**TG 52:5**

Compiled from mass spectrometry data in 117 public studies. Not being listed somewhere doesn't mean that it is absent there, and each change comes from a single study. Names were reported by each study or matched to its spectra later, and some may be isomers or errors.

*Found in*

* blood plasma (Homo sapiens): 18 studies
* liver (Mus musculus): 10 studies
* blood plasma (Mus musculus): 8 studies
* blood serum (Homo sapiens): 7 studies
* feces (Homo sapiens): 4 studies
* cerebral cortex (Mus musculus): 4 studies
* subcutaneous adipose tissue (Homo sapiens): 3 studies
* sciatic nerve (Mus musculus): 3 studies
* blood plasma (Rattus norvegicus): 3 studies
* breast cancer cell lines (Homo sapiens): 2 studies
* kidney cancer cell lines (Homo sapiens): 2 studies
* liver cancer cell lines (Homo sapiens): 2 studies
* prostate cancer cell lines (Homo sapiens): 2 studies
* stomach cancer cell lines (Homo sapiens): 2 studies
* thyroid cancer cells (Homo sapiens): 2 studies
* urinary tract cancer cells (Homo sapiens): 2 studies
* visceral adipose tissue (Homo sapiens): 2 studies
* Huh-7 Lok cells (Homo sapiens): 2 studies
* liver (Homo sapiens): 2 studies
* heart (Mus musculus): 2 studies
* cecal contents (Mus musculus): 2 studies
* skeletal muscle (Mus musculus): 2 studies
* basal ganglia (Mus musculus): 2 studies
* cerebellum (Mus musculus): 2 studies
* hippocampus (Mus musculus): 2 studies
* hypothalamus (Mus musculus): 2 studies
* medulla (Mus musculus): 2 studies
* midbrain (Mus musculus): 2 studies
* olfactory bulb (Mus musculus): 2 studies
* pons (Mus musculus): 2 studies
* thalamus (Mus musculus): 2 studies
* lung airways (Mus musculus): 2 studies
* feces (microbial community with Homo sapiens): 2 studies
* eggs (Aedes albopictus): 1 study
* bulb (Allium sativum): 1 study
* seed (Arabidopsis thaliana): 1 study
* uterine flush (Bos taurus): 1 study
* follicular fluid (Bos taurus): 1 study
* ileum (Canis lupus familiaris): 1 study
* blood plasma (Canis lupus familiaris): 1 study
* skeletal muscle (Danio rerio): 1 study
* fruit (Fragaria x ananassa): 1 study
* autonomic ganglia cancer cell lines (Homo sapiens): 1 study
* biliary tract cancer cell lines (Homo sapiens): 1 study
* bone cancer cell lines (Homo sapiens): 1 study
* central nervous system cancer cell lines (Homo sapiens): 1 study
* endometrium cancer cell lines (Homo sapiens): 1 study
* haematopoietic and lymphoid cancer cell lines (Homo sapiens): 1 study
* large intestine cancer cell lines (Homo sapiens): 1 study
* lung cancer cell lines (Homo sapiens): 1 study
* esophagus cancer cell lines (Homo sapiens): 1 study
* ovary cancer cell lines (Homo sapiens): 1 study
* pancreas cancer cell lines (Homo sapiens): 1 study
* pleura cancer cell lines (Homo sapiens): 1 study
* salivary gland cancer cell lines (Homo sapiens): 1 study
* skin cancer cell lines (Homo sapiens): 1 study
* soft tissue cancer cell lines (Homo sapiens): 1 study
* upper aerodigestive tract cancer cell lines (Homo sapiens): 1 study
* MDA-MB-468 cells (Homo sapiens): 1 study
* adipocytes (Homo sapiens): 1 study
* urine (Homo sapiens): 1 study
* dried blood spots (Homo sapiens): 1 study
* Huh7 cells (Homo sapiens): 1 study
* GSC 8-11 cells (Homo sapiens): 1 study
* pancreatic cyst fluid (Homo sapiens): 1 study
* skeletal muscle (Homo sapiens): 1 study
* muscle (Homo sapiens): 1 study
* AML cell lines (Homo sapiens): 1 study
* B-cell ALL cell lines (Homo sapiens): 1 study
* B-cell lymphoma cell lines (Homo sapiens): 1 study
* CML cell lines (Homo sapiens): 1 study
* Ewing sarcoma cell lines (Homo sapiens): 1 study
* T-cell ALL cell lines (Homo sapiens): 1 study
* T-cell lymphoma cell lines (Homo sapiens): 1 study
* bile duct cancer cell lines (Homo sapiens): 1 study
* chondrosarcoma cell lines (Homo sapiens): 1 study
* colorectal cancer cell lines (Homo sapiens): 1 study
* endometrial cancer cell lines (Homo sapiens): 1 study
* esophageal cancer cell lines (Homo sapiens): 1 study
* giant cell tumor cells (Homo sapiens): 1 study
* glioma cells (Homo sapiens): 1 study
* other leukemia cell lines (Homo sapiens): 1 study
* NSCLC cell lines (Homo sapiens): 1 study
* small cell lung cancer cells (Homo sapiens): 1 study
* Burkitt lymphoma cell lines (Homo sapiens): 1 study
* diffuse large B-cell lymphoma cell lines (Homo sapiens): 1 study
* Hodgkin lymphoma cell lines (Homo sapiens): 1 study
* medulloblastoma cell lines (Homo sapiens): 1 study
* melanoma cell lines (Homo sapiens): 1 study
* mesothelioma cell lines (Homo sapiens): 1 study
* multiple myeloma cells (Homo sapiens): 1 study
* neuroblastoma cell lines (Homo sapiens): 1 study
* osteosarcoma cell lines (Homo sapiens): 1 study
* ovarian cancer cell lines (Homo sapiens): 1 study
* pancreatic cancer cell lines (Homo sapiens): 1 study
* soft tissue sarcoma cells (Homo sapiens): 1 study
* upper aerodigestive cancer cells (Homo sapiens): 1 study
* K562 cells (Homo sapiens): 1 study
* tongue (Homo sapiens): 1 study
* BT-549 cells (Homo sapiens): 1 study
* CD4+ T cells (Homo sapiens): 1 study
* breast milk (Homo sapiens): 1 study
* prostate (Homo sapiens): 1 study
* 22Rv1 cells (Homo sapiens): 1 study
* BE(2) cells (Homo sapiens): 1 study
* CHLA-122 cells (Homo sapiens): 1 study
* hepatocytes (Homo sapiens): 1 study
* HCT116 cells (Homo sapiens): 1 study
* brain organoids (Homo sapiens): 1 study
* stool (Homo sapiens): 1 study
* thyroid (Homo sapiens): 1 study
* aortic valve (Homo sapiens): 1 study
* frontal cortex (Homo sapiens): 1 study
* Hep3B cells (Homo sapiens): 1 study
* juvenile whole animal (Metacarcinus magister): 1 study
* distal small intestine (Mus musculus): 1 study
* gastric antrum (Mus musculus): 1 study
* gastric corpus (Mus musculus): 1 study
* dorsal root ganglion (Mus musculus): 1 study
* retina (Mus musculus): 1 study
* macrophages (Mus musculus): 1 study
* epididymal adipose tissue (Mus musculus): 1 study
* cecum (Mus musculus): 1 study
* cecum (Mus musculus with Bacteroides thetaiotaomicron): 1 study
* kidney (Mus musculus): 1 study
* blood serum (Mus musculus): 1 study
* inguinal adipose tissue (Mus musculus): 1 study
* perigonadal adipose tissue (Mus musculus): 1 study
* heart ventricle (Mus musculus): 1 study
* MC38 tumor (Mus musculus): 1 study
* visceral adipose tissue (Mus musculus): 1 study
* feces (Mus musculus): 1 study
* CD4+ T cells (Mus musculus): 1 study
* portal vein plasma (Mus musculus): 1 study
* leaf (Ocimum basilicum): 1 study
* supraspinatus muscle (Rattus norvegicus): 1 study
* distal colon (Rattus norvegicus): 1 study
* colon (Rattus norvegicus): 1 study
* intestinal neoplasm (Rattus norvegicus): 1 study
* liver (Rattus norvegicus): 1 study
* fruit (Solanum lycopersicum): 1 study

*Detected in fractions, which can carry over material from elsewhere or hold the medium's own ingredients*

* corpus luteum, lipid droplets (Bos taurus): 1 study
* culture medium (Homo sapiens): 1 study
* blood plasma, HDL (Homo sapiens): 1 study
* skeletal muscle, mitochondria (Homo sapiens): 1 study
* frontal cortex, extracellular vesicles (Homo sapiens): 1 study
* gastric antrum, isolated glands (Mus musculus): 1 study
* gastric corpus, isolated glands (Mus musculus): 1 study
* kidney cortex, mitochondria (Rattus norvegicus): 1 study

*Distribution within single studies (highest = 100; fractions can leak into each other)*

* Mus musculus: hypothalamus 100, olfactory bulb 62, basal ganglia 60, midbrain 48, down to pons 24

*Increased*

* tricuspid aortic valve tissue from female patients with fibro-calcific aortic valve disease; calcific vs mildly diseased section: 1.7x (n=6)
* blood plasma of adult humans; metabolic syndrome (visit 1) vs control: 1.5x (n=10)
* blood plasma of mice; db/db diabetic vs db/m control: 2.1x (n=5)
* blood plasma of healthy adults in a meal-challenge crossover study; 2 h after GLA-rich meal vs fasting baseline: 3.3x (n=22)
* blood plasma of healthy adult volunteers; 2 h vs 0 h after a gamma-linolenic acid (borage oil) meal: 3.5x (n=22)
* blood plasma of healthy adult volunteers; 4 h vs 0 h after a gamma-linolenic acid (borage oil) meal: 3.9x (n=22)
* blood plasma of healthy adults; 2 h after GLA-rich borage oil meal vs before the meal: 4.3x (n=22)
* blood plasma of healthy adults; 4 h after GLA-rich borage oil meal vs before the meal: 4.7x (n=22)
* blood plasma of healthy adults; 2 h vs 0 h after gamma-linolenic acid fat meal: 4.7x (n=22)
* blood plasma of healthy adults; 4 h vs 0 h after gamma-linolenic acid fat meal: 4.9x (n=22)
* blood plasma of healthy adults; 2 h vs 0 h after a gamma-linolenic acid-rich fat meal: 3.7x (n=22)
* blood plasma of healthy adults; 4 h vs 0 h after a gamma-linolenic acid-rich fat meal: 4x (n=22)
* blood plasma of healthy adult volunteers; GLA fat meal (4 h) vs control fat meal (4 h): 2.7x (n=20)
* blood plasma of healthy adult volunteers; 4 h after GLA fat meal vs baseline: 3.3x (n=22)
* blood plasma of healthy adult humans; 2 h vs 0 h after gamma-linolenic acid fat meal: 5.7x (n=22)
* blood plasma of healthy adult humans; 4 h vs 0 h after gamma-linolenic acid fat meal: 6.3x (n=22)
* blood plasma of healthy adult humans; gamma-linolenic acid fat meal vs control fat meal, at 4 h: 3.9x (n=20)
* blood plasma of healthy adults; 2 h after GLA-rich borage oil meal vs before the meal: 5.7x (n=22)
* blood plasma of healthy adults; 4 h after GLA-rich borage oil meal vs before the meal: 6x (n=22)
* blood plasma of healthy adults; gamma-linolenic acid (borage oil) meal vs control fat meal, both at 2 h: 4x (n=20)
* blood plasma of healthy adults; gamma-linolenic acid (borage oil) meal vs control fat meal, both at 4 h: 5.3x (n=20)
* blood plasma of healthy adults; 4 h after gamma-linolenic acid (borage oil) meal vs before the meal: 7.2x (n=22)
* blood plasma of Ldlr-/- mice fed a high-fat diet enriched in trans unsaturated fatty acids vs blood plasma of Ldlr-/- mice fed a high-fat diet enriched in cis unsaturated fatty acids; trans vs cis unsaturated high-fat diet: 2.5x (n=10)
* blood plasma of adult male FVB/NJ mice; streptozotocin-induced diabetes (16 weeks) vs non-diabetic vehicle: 2.8x (n=6)
* human iPSC-derived brain organoids; PTEN, TP53, CDKN2A and CDKN2B knockout vs wild type, both 1 month old: 2.6x (n=5)
* human iPSC-derived brain organoids; PTEN and TP53 knockout vs wild type, both 4 months old: 4.4x (n=5)
* human iPSC-derived brain organoids; PTEN, TP53, CDKN2A and CDKN2B knockout vs wild type, both 4 months old: 3.8x (n=5)
* human BT-549 breast cancer cells; eleostearic acid (25 µM, 8 h) vs vehicle, both with non-targeting siRNA: 10x (n=3)
* human BT-549 breast cancer cells; eleostearic acid (25 µM, 8 h) vs vehicle, both with ACSL1 siRNA: 7x (n=3)
* dorsal root ganglia of male C57BL/6 mice; high-fat diet vs control diet, at 16 weeks: 5.7x (n=10)
* dorsal root ganglia of male C57BL/6 mice; high-fat diet vs control diet, at 24 weeks: 4.1x (n=10)
* stool of healthy adult volunteers; vegan diet vs omnivore diet: 2.2x (n=8)
* human HCT 116 colon carcinoma cells; outer layer of 3D spheroid vs 2D monolayer: 12x (n=4)
* human Hep3B cells expressing wild-type PNPLA3; oleic acid (24 h) vs basal medium, in wild-type PNPLA3 cells: 1.8x (n=12)
* human Hep3B cells expressing PNPLA3(I148M); oleic acid (24 h) vs basal medium, in PNPLA3(I148M) cells: 1.7x (n=12)
* liver of female humanized PPARa mice; PFOA vs vehicle: 5.2x (n=6)
* liver of male humanized PPARa mice; PFOA vs vehicle: 5.8x (n=5)
* liver of adult male C57BL/6 mice; maternal high-fat diet vs maternal control diet, offspring on control diet: 4.9x (n=5)
* liver of adult male C57BL/6 mice; high-fat diet for mother and offspring vs control diet for both: 4.4x (n=4)
* subcutaneous white adipose tissue pools from humans; obese vs lean, subcutaneous depot: 2.7x (n=3)
* left supraspinatus muscle of rats; 60 days after rotator cuff tear vs before tear: 4.4x (n=5)
* visceral white adipose tissue pools from humans; obese vs lean, visceral depot: 2x (n=3)

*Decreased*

* blood plasma of rats; resistant starch diet vs control starch diet: 1.6x (n=7)
* blood plasma of male C57BL/6 mice; high-fat diet vs control diet, at 24 weeks: 1.7x (n=8)
* plasma of C57BL/6J mice from Jackson Laboratory; high-fat diet with placebo vs chow diet: 2.1x (n=3)
* plasma of 129S1/SvImJ mice from Jackson Laboratory; high-fat diet with placebo vs chow diet: 1.9x (n=4)
* plasma of 129S6/SvEvTac mice from Taconic Farms; high-fat diet with placebo vs chow diet: 2.1x (n=4)
* plasma of male Sprague-Dawley rats; isoproterenol-induced myocardial ischemia vs control: 2.4x (n=6)
* plasma of female mice with experimental autoimmune encephalomyelitis; lauric acid-rich diet vs normal chow, both with vehicle: 5.8x (n=9)
* blood plasma of rats fed a high-fat diet vs blood plasma of rats fed a low-fat control diet; high-fat diet vs low-fat control diet, before meal: 1.7x (n=10)
* blood plasma of Ldlr-/- mice fed a high-fat diet enriched in trans unsaturated fatty acids; myriocin vs no myriocin, both on trans-unsaturated high-fat diet: 1.6x (n=10)
* blood plasma of 26-week-old female mice; alkylglycerol diet vs standard chow, in dilated cardiomyopathy: 2x (n=7)
* blood plasma of 26-week-old male mice; alkylglycerol diet vs standard chow, in dilated cardiomyopathy: 2.2x (n=8)
* dorsal root ganglia of male C57BL/6 mice; diet reversal to 10% fat vs continued high-fat diet, at 24 weeks: 3.6x (n=10)
* dorsal root ganglia of male C57BL/6 mice; diet reversal to 10% fat vs continued high-fat diet, both with streptozotocin, at 24 weeks: 3x (n=10)
* stool of healthy adult volunteers; exclusive enteral nutrition diet vs omnivore diet: 5.7x (n=10)
* liver of adult male C57BL/6 mice; macrophage Hif1a knockout vs wild type, maternal high-fat diet and control diet for offspring: 5.5x (n=5)
* liver of TgL and TgLC transgenic mice injected with tamoxifen; TgLC (tamoxifen-induced LIF) vs TgL control, both fasted: 2.1x (n=8)
* liver of TgL and TgLC transgenic mice injected with tamoxifen; TgLC (tamoxifen-induced LIF) vs TgL control, both fed: 1.6x (n=8)
* microdissected lung airways of adult male BALB/c mice; house dust mite sensitization vs saline, filtered air: 1.8x (n=8)
* visceral adipose tissue of C57BL/6 mice bearing MC38 tumors; high fat diet vs control diet: 2x (n=5)